# LGALS1 (Galectin), Canis lupus

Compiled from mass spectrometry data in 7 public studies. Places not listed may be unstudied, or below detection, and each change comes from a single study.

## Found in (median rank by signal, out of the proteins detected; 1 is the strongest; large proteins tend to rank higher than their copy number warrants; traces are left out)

endothelial colony-forming cells  no. 21 of 7200 (1 study)
mammary gland stroma  no. 26 of 160 (1 study)
cerebrospinal fluid  no. 120 of 1000 (1 study)
MDCK cells (Canis lupus familiaris with Influenza A virus)  no. 160 of 1300 (1 study)
SI-6 cells (Canis lupus familiaris with Influenza A virus)  no. 160 of 1300 (1 study)
mammary tumor  no. 210 of 2000 (1 study)

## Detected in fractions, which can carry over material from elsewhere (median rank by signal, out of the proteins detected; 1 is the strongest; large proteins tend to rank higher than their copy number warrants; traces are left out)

cerebrospinal fluid, extracellular vesicles  no. 65 of 1300 (1 study)
cerebrospinal fluid, depleted of abundant proteins  no. 73 of 1100 (1 study)
cerebrospinal fluid, SEC fraction 5  no. 120 of 1200 (1 study)
cerebrospinal fluid, SEC fraction 4  no. 120 of 1100 (1 study)
dog uterine stromal cells, extracellular vesicles  no. 640 of 2200 (1 study)

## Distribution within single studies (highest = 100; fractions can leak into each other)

fractions of cerebrospinal fluid: depleted of abundant proteins 100, extracellular vesicles 78, whole 37, SEC fraction 5 25, down to SEC fraction 4 21

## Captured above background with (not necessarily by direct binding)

Pals1-APEX2-EGFP (0 min) vs NES-APEX2 control — streptavidin pull-downs of APEX2 proximity-labelled proteins from MDCK-II cells — 2.3-fold (n=4)

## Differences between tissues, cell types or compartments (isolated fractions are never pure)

SEC fraction 3 (EV-enriched) vs intact CSF — pooled cerebrospinal fluid from dogs — 1.9-fold higher (n=3)
SEC fraction 3 vs SEC fraction 5 — pooled cerebrospinal fluid from dogs — 2.3-fold higher (n=3)